ACO2 (Aconitate hydratase, mitochondrial), Homo sapiens (entries 1 to 262 of 1314)

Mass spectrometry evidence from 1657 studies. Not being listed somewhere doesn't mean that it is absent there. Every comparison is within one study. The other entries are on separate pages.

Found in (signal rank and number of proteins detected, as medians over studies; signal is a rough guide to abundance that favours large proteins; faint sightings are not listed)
left atrium — no. 14 of 5300 (1 study)
heart left ventricle — no. 14 of 3100 (5 studies, 11 to 55)
left ventricle — no. 21 of 5000 (5 studies, 10 to 47)
right atrium — no. 22 of 5200 (2 studies, 15 to 30)
right ventricle myocardium — no. 16 of 2600 (1 study)
kidney tubulointerstitium — no. 27 of 6800 (1 study)
left ventricle myocardium — no. 17 of 2700 (3 studies, 13 to 220)
LGG275 astrocytoma cells — no. 26 of 5300 (1 study)
left atrial appendage — no. 18 of 2200 (1 study)
premotor cortex — no. 24 of 3700 (1 study)
hippocampal graft (Homo sapiens with Mus musculus) — no. 40 of 7600 (1 study)
retinal pigment epithelium — no. 40 of 7100 (1 study)
CA1 region of hippocampus — no. 37 of 5300 (1 study)
interventricular septum — no. 42 of 5400 (1 study)
stem cell-derived cardiomyocyte aggregates — no. 38 of 4000 (1 study)
perirhinal cortex — no. 44 of 4900 (1 study)
RC-K8 cells — no. 56 of 7800 (1 study)
entorhinal cortex — no. 45 of 4800 (1 study)
kidney cortex — no. 38 of 3100 (3 studies, 14 to 330)
dorsolateral prefrontal cortex — no. 37 of 2800 (1 study)
OMM2.3 cells — no. 42 of 3300 (1 study)
kidney — no. 38 of 2700 (10 studies, middle half 26 to 64)
right atrial appendage — no. 48 of 3900 (1 study)
jejunal enterocytes — no. 61 of 6200 (1 study)
hippocampus — no. 51 of 4100 (4 studies, 34 to 74)
urothelial tumor cells — no. 49 of 3700 (1 study)
dentate gyrus — no. 61 of 4900 (1 study)
bone marrow plasma cells — no. 62 of 4900 (2 studies, 44 to 81)
soleus muscle — no. 64 of 4700 (2 studies, 47 to 81)
urothelial tumoroids — no. 59 of 3800 (1 study)
heart — no. 47 of 2400 (6 studies, 23 to 130)
iPSC-derived retinal pigment epithelium — no. 85 of 7600 (1 study)
451Lu cells — no. 63 of 4000 (1 study)
bladder cancer cell lines — no. 70 of 4900 (1 study)
K029A cells — no. 82 of 6600 (1 study)
motor cortex — no. 57 of 3000 (1 study)
naive pluripotent stem cells — no. 68 of 4300 (1 study)
myospheres — no. 52 of 2500 (1 study)
TT cells — no. 95 of 8100 (1 study)
myocardium — no. 57 of 2800 (1 study)
frontal cortex — no. 64 of 3500 (6 studies, 25 to 98)
DKFZ-BT66 cells — no. 85 of 5700 (1 study)
UPMM3 cells — no. 64 of 3200 (1 study)
brain — no. 70 of 3800 (7 studies, 45 to 220)
cervical squamous cell carcinoma cells — no. 92 of 6300 (1 study)
occipital artery — no. 75 of 4200 (1 study)
acute myeloid leukemia cells — no. 78 of 4300 (1 study)
ileum — no. 71 of 3500 (1 study)
cortical organoids — no. 84 of 4800 (5 studies, 45 to 290)
cerebellum — no. 74 of 3700 (5 studies, 23 to 130)
BT12 cells — no. 59 of 2400 (1 study)
cardiac organoids — no. 90 of 5200 (2 studies, 56 to 120)
craniopharyngioma — no. 75 of 3600 (1 study)
iris — no. 67 of 2800 (1 study)
CD4+CCR6+ T cells — no. 90 of 5000 (1 study)
nasal epithelium ALI culture (Homo sapiens with Severe acute respiratory syndrome coronavirus 2) — no. 84 of 4300 (1 study)
type 2 skeletal muscle fibers — no. 56 of 1900 (1 study)
prefrontal cortex — no. 52 of 1600 (3 studies, 23 to 55)
type 1 skeletal muscle fibers — no. 56 of 1900 (1 study)
N/TERT-1 keratinocytes — no. 110 of 6900 (1 study)
parietal cortex — no. 80 of 3700 (1 study)
glioblastoma tumor — no. 75 of 3100 (1 study)
nasal epithelium ALI culture — no. 89 of 4300 (1 study)
tubulointerstitium — no. 49 of 1300 (1 study)
occipital cortex — no. 85 of 3800 (1 study)
cerebral cortex — no. 94 of 4600 (6 studies, 19 to 460)
muscle-tendon tissue — no. 76 of 3000 (1 study)
oocytes — no. 62 of 1900 (1 study)
peripheral blood mononuclear cells — no. 110 of 5900 (5 studies, 67 to 330)
intervertebral disc (Homo sapiens with Mycobacterium tuberculosis) — no. 55 of 1400 (1 study)
UPMM2 cells — no. 81 of 3000 (1 study)
mammary xenograft tumor (Homo sapiens with Mus musculus) — no. 140 of 8100 (1 study)
astrocytes (Homo sapiens with Human immunodeficiency virus 1 with Severe acute respiratory syndrome coronavirus 2) — no. 110 of 5600 (1 study)
adipocytes — no. 92 of 3700 (2 studies, 36 to 150)
testis — no. 95 of 3900 (2 studies, 89 to 100)
pheochromocytoma cells — no. 92 of 3600 (1 study)
MDA-MB-435 cells — no. 69 of 2000 (1 study)
skeletal muscle fibers — no. 74 of 2200 (7 studies, 39 to 200)
pancreatic neuroendocrine neoplasm — no. 140 of 7000 (1 study)
temporal lobe — no. 100 of 3800 (1 study)
KMS-34 cells — no. 110 of 4700 (1 study)
OCI-Ly1 cells — no. 150 of 7900 (1 study)
substantia nigra — no. 94 of 3200 (4 studies, 29 to 140)
differentiated neurons — no. 95 of 3200 (1 study)
sensorimotor cortex — no. 96 of 3200 (1 study)
amygdala — no. 71 of 1700 (1 study)
RT-112 cells — no. 87 of 2600 (1 study)
skeletal muscle — no. 79 of 2100 (17 studies, middle half 57 to 98)
SNU-C5 cells (Homo sapiens with Escherichia coli) — no. 160 of 9100 (1 study)
patient-derived tumoroids — no. 140 of 6600 (1 study)
differentiated neural progenitor cells — no. 140 of 5900 (1 study)
ileal surface epithelium — no. 57 of 1100 (1 study)
pericytes — no. 140 of 6500 (1 study)
jejunal mucosa — no. 140 of 6400 (1 study)
brown adipocytes — no. 98 of 3100 (1 study)
proximal tubular epithelial cells — no. 140 of 6400 (1 study)
medulloblastoma — no. 160 of 7700 (2 studies, 140 to 170)
adipose tissue mast cells — no. 99 of 3000 (1 study)
medulla oblongata — no. 99 of 2900 (1 study)
astrocytes (Homo sapiens with Severe acute respiratory syndrome coronavirus 2) — no. 140 of 5600 (1 study)
prostate cancer organoids — no. 160 of 7100 (1 study)
paraganglioma — no. 110 of 3500 (1 study)
Hs 578T cells — no. 140 of 5800 (1 study)
middle temporal gyrus — no. 110 of 3200 (1 study)
colon mucosa — no. 120 of 3700 (4 studies, 100 to 150)
skin mast cells — no. 100 of 2900 (1 study)
SNU-C5 cells — no. 170 of 8000 (1 study)
temporal artery — no. 120 of 4200 (1 study)
temporal cortex — no. 130 of 4800 (2 studies, 100 to 170)
D283 Med cells — no. 190 of 9600 (1 study)
OE19 cells — no. 110 of 3200 (1 study)
peripheral blood AML blasts — no. 150 of 5500 (1 study)
iPSC-derived cardiomyocytes — no. 130 of 4600 (8 studies, middle half 46 to 360)
medulloblastoma tumor — no. 180 of 8300 (1 study)
SK-MEL-28 cells — no. 170 of 7000 (2 studies, 140 to 200)
memory T cells — no. 150 of 5500 (1 study)
kidney tubules — no. 140 of 5000 (1 study)
olfactory bulb — no. 110 of 3000 (2 studies, 52 to 170)
enteroids — no. 160 of 6300 (1 study)
peripheral blood leukemia cells — no. 160 of 5600 (3 studies, 150 to 170)
induced hepatocytes — no. 160 of 5900 (1 study)
naive B cells — no. 120 of 3300 (2 studies, 110 to 130)
Purkinje cells — no. 120 of 3400 (1 study)
valve interstitial cells — no. 180 of 7600 (1 study)
small intestine epithelium — no. 63 of 890 (1 study)
JeKo-1 cells — no. 160 of 5500 (1 study)
sperm — no. 120 of 3300 (8 studies, middle half 85 to 170)
CD34+ hematopoietic stem/progenitor cells — no. 180 of 7000 (1 study)
Huh7 cells (Homo sapiens with MERS coronavirus) — no. 180 of 6900 (1 study)
A549-hACE2 cells — no. 180 of 6700 (1 study)
air-liquid interface bronchial epithelial cultures (Homo sapiens with Rhinovirus C) — no. 97 of 1900 (1 study)
naive T cells — no. 160 of 5400 (1 study)
GSC456 glioblastoma stem cells — no. 190 of 7000 (1 study)
brainstem — no. 140 of 4000 (1 study)
iPSC-derived neural cells — no. 200 of 8300 (1 study)
UPMD2 cells — no. 130 of 3200 (1 study)
patient-derived glioblastoma cells — no. 150 of 4100 (1 study)
choroid plexus organoids — no. 180 of 6300 (1 study)
A549-hACE2 cells (Homo sapiens with Severe acute respiratory syndrome coronavirus 2) — no. 190 of 6700 (1 study)
PeTa cells — no. 140 of 3700 (1 study)
RPMI-8226 cells — no. 170 of 4900 (3 studies, 95 to 310)
midbrain organoids — no. 160 of 4400 (2 studies, 150 to 170)
TEX cells — no. 200 of 6800 (1 study)
BE(2)-C cells — no. 180 of 5400 (2 studies, 160 to 200)
lymphoblastoid cells — no. 150 of 3600 (2 studies, 83 to 210)
QH cells — no. 150 of 3500 (1 study)
NCI-H929 cells — no. 230 of 8500 (1 study)
RH36 cells — no. 160 of 4300 (1 study)
HepaRG cells — no. 120 of 2200 (3 studies, 84 to 140)
iPSC-derived cardiac cells — no. 210 of 6800 (1 study)
iPSC-derived myoblasts — no. 190 of 5700 (1 study)
DKFZ-BT40 cells — no. 190 of 5600 (1 study)
LS180 cells — no. 270 of 11000 (1 study)
ERα-CALUX cells — no. 180 of 4700 (1 study)
urothelial cells (Homo sapiens with BK polyomavirus) — no. 220 of 7500 (1 study)
HepAD38 cells — no. 170 of 4400 (1 study)
iPSC-derived microglia — no. 180 of 4800 (4 studies, 140 to 300)
monocytes (Homo sapiens with Zika virus) — no. 140 of 2800 (1 study)
urothelial cells — no. 230 of 7500 (1 study)
retina — no. 170 of 4100 (2 studies, 94 to 240)
chronic lymphocytic leukemia cells — no. 160 of 3800 (3 studies, 100 to 170)
pancreatic duct-like organoids — no. 190 of 5200 (2 studies, 170 to 220)
pericytes (Homo sapiens with Human immunodeficiency virus 1 with Severe acute respiratory syndrome coronavirus 2) — no. 220 of 6500 (1 study)
WaGa cells (Homo sapiens with Merkel cell polyomavirus) — no. 170 of 4200 (1 study)
LNCaP AI cells — no. 220 of 6700 (1 study)
COR-L24 cells — no. 250 of 8500 (1 study)
ReN-derived astrocytes — no. 130 of 2300 (1 study)
glioblastoma — no. 160 of 3400 (8 studies, middle half 140 to 280)
liver spheroids — no. 170 of 3700 (2 studies, 160 to 170)
Huh7 cells (Homo sapiens with SARS coronavirus) — no. 220 of 6500 (1 study)
adrenal gland — no. 220 of 6300 (3 studies, 140 to 260)
cardiac microtissue — no. 160 of 3300 (1 study)
HFFF-TERT fibroblasts (Homo sapiens with Human betaherpesvirus 5) — no. 240 of 7000 (2 studies, 200 to 270)
VM-Cub-1 cells — no. 140 of 2400 (1 study)
skin tumor — no. 170 of 3500 (2 studies, 140 to 200)
giant cell tumor of bone cells — no. 240 of 7000 (1 study)
colon goblet cells — no. 240 of 6800 (1 study)
exocrine pancreas — no. 220 of 5800 (2 studies, 110 to 330)
MKL-1 cells (Homo sapiens with Merkel cell polyomavirus) — no. 180 of 3900 (1 study)
iPSC-derived astrocytes — no. 240 of 6800 (4 studies, 38 to 470)
germinal vesicle oocytes — no. 230 of 6000 (1 study)
pluripotent stem cells — no. 220 of 5600 (1 study)
KM12C cells — no. 240 of 6800 (1 study)
KG-1a cells — no. 230 of 6000 (1 study)
pancreatic islets — no. 200 of 4700 (3 studies, 140 to 360)
synovial membrane — no. 250 of 7000 (1 study)
pericytes (Homo sapiens with Severe acute respiratory syndrome coronavirus 2) — no. 240 of 6500 (1 study)
ovarian tumor — no. 260 of 7300 (3 studies, 190 to 570)
thymus — no. 170 of 3100 (1 study)
SD-1 cells — no. 230 of 5700 (1 study)
MM.1S cells — no. 220 of 5400 (7 studies, 80 to 280)
intestinal organoid monolayers (Homo sapiens with microbial community) — no. 240 of 6300 (1 study)
Merkel cell carcinoma xenograft tumor (Homo sapiens with Mus musculus) — no. 310 of 11000 (1 study)
SW1710 cells — no. 150 of 2500 (1 study)
visceral adipose tissue — no. 140 of 2300 (3 studies, 92 to 230)
iPSC-derived neuronal cells — no. 270 of 7600 (1 study)
MCF7 and T47D cells — no. 260 of 7400 (1 study)
cultured cancer cells — no. 280 of 8300 (1 study)
fibroblasts (Homo sapiens with Murine respirovirus) — no. 260 of 7300 (1 study)
Ewing sarcoma xenograft tumors (Homo sapiens with Mus musculus) — no. 230 of 5600 (1 study)
granulosa cells — no. 200 of 4000 (4 studies, 89 to 400)
SET-2 cells — no. 240 of 5900 (1 study)
stem cell-derived cerebral organoids — no. 230 of 5600 (1 study)
fibroblasts (Homo sapiens with human cytomegalovirus) — no. 250 of 6600 (1 study)
pluripotent stem cell-derived neurons — no. 200 of 4100 (1 study)
liver metastasis — no. 260 of 7000 (1 study)
intestinal epithelial cell monolayers — no. 230 of 5500 (1 study)
induced neurons — no. 240 of 5900 (5 studies, 34 to 320)
2-cell embryo — no. 240 of 6100 (1 study)
placenta barrier model — no. 260 of 7000 (1 study)
thoracic aorta — no. 260 of 6800 (1 study)
OCI-AML5 cells — no. 240 of 5900 (1 study)
H4 cells — no. 230 of 5100 (1 study)
adrenal medulla — no. 160 of 2400 (1 study)
mammary epithelial and breast cancer cell lines — no. 210 of 4300 (1 study)
iPSC-derived macrophages — no. 220 of 4500 (4 studies, 89 to 340)
synovial fibroblasts — no. 250 of 6000 (1 study)
brain parenchyma — no. 77 of 570 (1 study)
Caco-2 cells (Homo sapiens with Severe acute respiratory syndrome coronavirus 2) — no. 230 of 5100 (4 studies, 200 to 340)
colon submucosa/wall — no. 180 of 3000 (1 study)
lentoid bodies — no. 310 of 8700 (1 study)
LS1034 cells — no. 290 of 7900 (1 study)
AML blasts — no. 250 of 5800 (2 studies, 150 to 350)
honeycomb cyst airway — no. 200 of 3500 (1 study)
umbilical cord blood — no. 160 of 2200 (1 study)
HBLAK cells — no. 160 of 2400 (1 study)
metastatic pancreatic ductal adenocarcinoma tumor — no. 280 of 7000 (1 study)
ML-2 cells — no. 250 of 5800 (1 study)
white matter — no. 150 of 2000 (6 studies, 56 to 190)
SK-N-BE(2) cells — no. 270 of 6600 (2 studies, 230 to 310)
B cells — no. 180 of 2900 (3 studies, 110 to 770)
hepatic stellate cells — no. 270 of 6400 (1 study)
iPSC-derived neurons — no. 280 of 6800 (6 studies, 160 to 890)
gastric cancer cell lines — no. 290 of 7500 (1 study)
endometrium — no. 210 of 4000 (1 study)
colon — no. 220 of 4300 (9 studies, middle half 130 to 290)
PNT1A cells — no. 250 of 5300 (1 study)
macrophages — no. 210 of 3600 (2 studies, 100 to 310)
ovarian carcinoma — no. 230 of 4400 (1 study)
sonicate fluid — no. 180 of 2700 (1 study)
induced regulatory T cells — no. 200 of 3500 (1 study)
conventional CD4+ T cells — no. 190 of 3000 (1 study)
Flp-In T-REx 293 cells — no. 320 of 8300 (1 study)
KBM-7 cells — no. 300 of 7500 (1 study)
iPSC-derived astrocytes (Homo sapiens with JC polyomavirus) — no. 300 of 7600 (1 study)
liver sinusoidal endothelial cells — no. 290 of 6800 (1 study)
high-grade glioma — no. 210 of 3500 (2 studies, 130 to 290)
regulatory T cells — no. 200 of 3100 (1 study)
pancreas — no. 210 of 3600 (6 studies, 96 to 460)
T2 cells — no. 240 of 4700 (1 study)
SIG-M5 cells — no. 270 of 5800 (1 study)
mature monocyte-derived dendritic cells (Homo sapiens with human herpesvirus 1) — no. 220 of 3800 (1 study)
SKM-1 cells — no. 280 of 6000 (1 study)
ABC-1 cells — no. 210 of 3300 (1 study)
internal thoracic artery endothelial cells — no. 200 of 3000 (1 study)
CD3+ T cells — no. 200 of 3100 (1 study)
92-1 cells — no. 200 of 2900 (1 study)
OKF6/TERT1 cells — no. 230 of 4100 (1 study)
NB1 cells — no. 330 of 8300 (2 studies, 220 to 440)
HK-2 cells — no. 250 of 4600 (2 studies, 99 to 400)
lung tumor — no. 250 of 4700 (5 studies, 95 to 520)
colorectal cancer organoids — no. 250 of 4600 (4 studies, 220 to 680)